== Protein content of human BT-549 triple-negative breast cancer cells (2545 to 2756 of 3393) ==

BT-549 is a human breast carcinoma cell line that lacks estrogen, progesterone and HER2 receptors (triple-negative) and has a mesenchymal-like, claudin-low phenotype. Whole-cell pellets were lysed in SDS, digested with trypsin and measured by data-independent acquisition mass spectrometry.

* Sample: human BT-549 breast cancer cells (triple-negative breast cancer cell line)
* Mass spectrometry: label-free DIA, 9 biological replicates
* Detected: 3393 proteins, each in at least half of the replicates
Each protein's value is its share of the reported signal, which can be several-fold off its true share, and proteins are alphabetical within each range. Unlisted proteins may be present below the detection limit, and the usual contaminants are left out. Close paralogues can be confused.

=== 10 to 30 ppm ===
* ABHD10 – Palmitoyl-protein thioesterase ABHD10, mitochondrial
* ABHD12 – Lysophosphatidylserine lipase ABHD12
* ACBD5 – Acyl-CoA-binding domain-containing protein 5
* ADI1 – Acireductone dioxygenase
* ADO – 2-aminoethanethiol dioxygenase
* AGO2 – Protein argonaute-2
* AGPAT1 – 1-acyl-sn-glycerol-3-phosphate acyltransferase alpha
* AHCTF1 – Protein ELYS
* AKAP8 – A-kinase anchor protein 8
* AKR1B15 – Aldo-keto reductase family 1 member B15
* ALDH16A1 – Aldehyde dehydrogenase family 16 member A1
* ALG2 – Alpha-1,3/1,6-mannosyltransferase ALG2
* APPL1 – DCC-interacting protein 13-alpha
* ARL1 – ADP-ribosylation factor-like protein 1
* ARMCX3 – Armadillo repeat-containing X-linked protein 3
* ATP13A1 – Endoplasmic reticulum transmembrane helix translocase
* BABAM2 – BRISC and BRCA1-A complex member 2
* BCCIP – BRCA2 and CDKN1A-interacting protein
* BICD2 – Protein bicaudal D homolog 2
* CAB39 – Calcium-binding protein 39
* CCNB1 – G2/mitotic-specific cyclin-B1
* CCS – Copper chaperone for superoxide dismutase
* CDC27 – Cell division cycle protein 27 homolog
* CDK5RAP3 – CDK5 regulatory subunit-associated protein 3
* CIAO1 – Probable cytosolic iron-sulfur protein assembly protein CIAO1
* CLIP1 – CAP-Gly domain-containing linker protein 1
* CLPX – ATP-dependent clpX-like chaperone, mitochondrial
* CNTNAP1 – Contactin-associated protein 1
* COG5 – Conserved oligomeric Golgi complex subunit 5
* CST3 – Cystatin-C
* CTBP2 – C-terminal-binding protein 2
* CTCF – Transcriptional repressor CTCF
* CUL1 – Cullin-1
* CWF19L1 – CWF19-like protein 1
* CXADR – Coxsackievirus and adenovirus receptor
* DDX10 – Probable ATP-dependent RNA helicase DDX10
* DHPS – Deoxyhypusine synthase
* DIABLO – Diablo IAP-binding mitochondrial protein
* DIP2B – Disco-interacting protein 2 homolog B
* DIS3 – Exosome complex exonuclease RRP44
* DNAJC8 – DnaJ homolog subfamily C member 8
* DNMBP – Dynamin-binding protein
* DPP9 – Dipeptidyl peptidase 9
* DTD1 – D-aminoacyl-tRNA deacylase 1
* DTX3L – E3 ubiquitin-protein ligase DTX3L
* DVL2 – Segment polarity protein dishevelled homolog DVL-2
* EHBP1 – EH domain-binding protein 1
* EHBP1L1 – EH domain-binding protein 1-like protein 1
* ELMOD2 – ELMO domain-containing protein 2
* EMG1 – Ribosomal RNA small subunit methyltransferase NEP1
* ERC1 – ELKS/Rab6-interacting/CAST family member 1
* EXOSC10 – Exosome complex component 10
* FAM91A1 – Protein FAM91A1
* FNTA – Protein farnesyltransferase/geranylgeranyltransferase type-1 subunit alpha
* FOXRED1 – FAD-dependent oxidoreductase domain-containing protein 1
* FSD1 – Fibronectin type III and SPRY domain-containing protein 1
* GET4 – Golgi to ER traffic protein 4 homolog
* GM2A – Ganglioside GM2 activator
* GNL3L – Guanine nucleotide-binding protein-like 3-like protein
* GOLGA2 – Golgin subfamily A member 2
* GOLIM4 – Golgi integral membrane protein 4
* GOPC – Golgi-associated PDZ and coiled-coil motif-containing protein
* GPRIN1 – G protein-regulated inducer of neurite outgrowth 1
* GRIPAP1 – GRIP1-associated protein 1
* GSK3B – Glycogen synthase kinase-3 beta
* GUK1 – Guanylate kinase
* HIBCH – 3-hydroxyisobutyryl-CoA hydrolase, mitochondrial
* HSP90AB4P – Putative heat shock protein HSP 90-beta 4
* IFI16 – Gamma-interferon-inducible protein 16
* IFIT2 – Interferon-induced protein with tetratricopeptide repeats 2
* IGFBP7 – Insulin-like growth factor-binding protein 7
* IKBKB – Inhibitor of nuclear factor kappa-B kinase subunit beta
* IMP4 – U3 small nucleolar ribonucleoprotein protein IMP4
* INF2 – Inverted formin-2
* IPO11 – Importin-11
* IPO8 – Importin-8
* IQGAP2 – Ras GTPase-activating-like protein IQGAP2
* ITCH – E3 ubiquitin-protein ligase Itchy homolog
* JMJD6 – Bifunctional arginine demethylase and lysyl-hydroxylase JMJD6
* KEAP1 – Kelch-like ECH-associated protein 1
* KIF13B – Kinesin-like protein KIF13B
* KIF4A – Chromosome-associated kinesin KIF4A
* L3HYPDH – Trans-3-hydroxy-L-proline dehydratase
* LACTB – Serine beta-lactamase-like protein LACTB, mitochondrial
* LARP4B – La-related protein 4B
* LIG3 – DNA ligase 3
* LMO7 – LIM domain only protein 7
* LRP10 – Low-density lipoprotein receptor-related protein 10
* LSM14B – Protein LSM14 homolog B
* MAD1L1 – Mitotic spindle assembly checkpoint protein MAD1
* MAN1B1 – Endoplasmic reticulum mannosyl-oligosaccharide 1,2-alpha-mannosidase
* MCFD2 – Multiple coagulation factor deficiency protein 2
* MEMO1 – Protein MEMO1
* MGAT1 – Alpha-1,3-mannosyl-glycoprotein 2-beta-N-acetylglucosaminyltransferase
* MIX23 – Protein MIX23
* MORF4L2 – Mortality factor 4-like protein 2
* MPG – DNA-3-methyladenine glycosylase
* MRPL13 – Large ribosomal subunit protein uL13m
* MRPL19 – Large ribosomal subunit protein bL19m
* MRPL21 – Large ribosomal subunit protein bL21m
* MRPL38 – Large ribosomal subunit protein mL38
* MRPL49 – Large ribosomal subunit protein mL49
* MRPL9 – Large ribosomal subunit protein bL9m
* MRPS16 – Small ribosomal subunit protein bS16m
* MRPS18A – Large ribosomal subunit protein mL66
* MRPS31 – Small ribosomal subunit protein mS31
* MRPS5 – Small ribosomal subunit protein uS5m
* MRPS7 – Small ribosomal subunit protein uS7m
* MTX1 – Metaxin-1
* MUC1 – Mucin-1
* NAA25 – N-alpha-acetyltransferase 25, NatB auxiliary subunit
* NADK2 – NAD kinase 2, mitochondrial
* NAV1 – Neuron navigator 1
* NCAM2 – Neural cell adhesion molecule 2
* NCDN – Neurochondrin
* NDC1 – Nucleoporin NDC1
* NECAP2 – Adaptin ear-binding coat-associated protein 2
* NELFB – Negative elongation factor B
* NELFCD – Negative elongation factor C/D
* NEU1 – Sialidase-1
* NGDN – Neuroguidin
* NME3 – Nucleoside diphosphate kinase 3
* NOC3L – Nucleolar complex protein 3 homolog
* NUP188 – Nucleoporin NUP188
* NUP37 – Nucleoporin Nup37
* OSMR – Oncostatin-M-specific receptor subunit beta
* P3H4 – Endoplasmic reticulum protein SC65
* PAF1 – RNA polymerase II-associated factor 1 homolog
* PARVA – Alpha-parvin
* PAWR – PRKC apoptosis WT1 regulator protein
* PDCL3 – Phosducin-like protein 3
* PDE12 – 2',5'-phosphodiesterase 12
* PDP1 – [Pyruvate dehydrogenase [acetyl-transferring]]-phosphatase 1, mitochondrial
* PDPR – Pyruvate dehydrogenase phosphatase regulatory subunit, mitochondrial
* PEX14 – Peroxisomal membrane protein PEX14
* PIGT – GPI-anchor transamidase component PIGT
* PNKP – Bifunctional polynucleotide phosphatase/kinase
* POGLUT3 – Protein O-glucosyltransferase 3
* POLDIP3 – Polymerase delta-interacting protein 3
* POLR2B – DNA-directed RNA polymerase II subunit RPB2
* PPAT – Amidophosphoribosyltransferase
* PPP1R2 – Protein phosphatase inhibitor 2
* PPP1R8 – Nuclear inhibitor of protein phosphatase 1
* PPP2R5C – Serine/threonine-protein phosphatase 2A 56 kDa regulatory subunit gamma isoform
* PPP6R1 – Serine/threonine-protein phosphatase 6 regulatory subunit 1
* PPP6R3 – Serine/threonine-protein phosphatase 6 regulatory subunit 3
* PRC1 – Protein regulator of cytokinesis 1
* PSMB9 – Proteasome subunit beta type-9
* PSME4 – Proteasome activator complex subunit 4
* PTGR3 – Prostaglandin reductase 3
* PTPN12 – Tyrosine-protein phosphatase non-receptor type 12
* PUS7 – Pseudouridylate synthase 7 homolog
* PYM1 – Partner of Y14 and mago
* QDPR – Dihydropteridine reductase
* RAB3GAP2 – Rab3 GTPase-activating protein non-catalytic subunit
* RABEP1 – Rab GTPase-binding effector protein 1
* RABL6 – Rab-like protein 6
* RAI14 – Ankycorbin
* RBBP5 – Retinoblastoma-binding protein 5
* RBPJ – Recombining binding protein suppressor of hairless
* RDH13 – Retinol dehydrogenase 13
* RFC3 – Replication factor C subunit 3
* RNF14 – E3 ubiquitin-protein ligase RNF14
* RNF40 – E3 ubiquitin-protein ligase BRE1B
* RPP38 – Ribonuclease P protein subunit p38
* RPRD2 – Regulation of nuclear pre-mRNA domain-containing protein 2
* RPS6KA3 – Ribosomal protein S6 kinase alpha-3
* RTF2 – Replication termination factor 2
* SEC14L2 – SEC14-like protein 2
* SEC24B – Protein transport protein Sec24B
* SEH1L – Nucleoporin SEH1
* SELENOF – Selenoprotein F
* SERF2 – Small EDRK-rich factor 2
* SHMT1 – Serine hydroxymethyltransferase, cytosolic
* SLAIN2 – SLAIN motif-containing protein 2
* SLC25A20 – Mitochondrial carnitine/acylcarnitine carrier protein
* SPCS2 – Signal peptidase complex subunit 2
* SPECC1 – Cytospin-B
* SRGAP2 – SLIT-ROBO Rho GTPase-activating protein 2
* STIM1 – Stromal interaction molecule 1
* STK10 – Serine/threonine-protein kinase 10
* STMN3 – Stathmin-3
* SUGP2 – SURP and G-patch domain-containing protein 2
* SUMF1 – Formylglycine-generating enzyme
* SYNGR2 – Synaptogyrin-2
* TAP1 – Antigen peptide transporter 1
* TBL3 – Transducin beta-like protein 3
* TCEAL3 – Transcription elongation factor A protein-like 3
* TIMMDC1 – Complex I assembly factor TIMMDC1, mitochondrial
* TK1 – Thymidine kinase, cytosolic
* TM9SF1 – Transmembrane 9 superfamily member 1
* TMX4 – Thioredoxin-related transmembrane protein 4
* TNFAIP8 – Tumor necrosis factor alpha-induced protein 8
* TRIM47 – E3 ubiquitin-protein ligase TRIM47
* TUT7 – Terminal uridylyltransferase 7
* TXNDC9 – Thioredoxin domain-containing protein 9
* TXNRD2 – Thioredoxin reductase 2, mitochondrial
* UACA – Uveal autoantigen with coiled-coil domains and ankyrin repeats
* UBE2E2 – Ubiquitin-conjugating enzyme E2 E2
* UBE2L6 – Ubiquitin/ISG15-conjugating enzyme E2 L6
* UFL1 – E3 UFM1-protein ligase 1
* VRK1 – Serine/threonine-protein kinase VRK1
* WASHC4 – WASH complex subunit 4
* WASHC5 – WASH complex subunit 5
* WDR74 – WD repeat-containing protein 74
* XPNPEP1 – Xaa-Pro aminopeptidase 1
* XPO4 – Exportin-4
* XRCC1 – DNA repair protein XRCC1
* XRCC4 – DNA repair protein XRCC4
* YIPF3 – Protein YIPF3
* ZC3H4 – Zinc finger CCCH domain-containing protein 4
* ZC3HAV1L – Zinc finger CCCH-type antiviral protein 1-like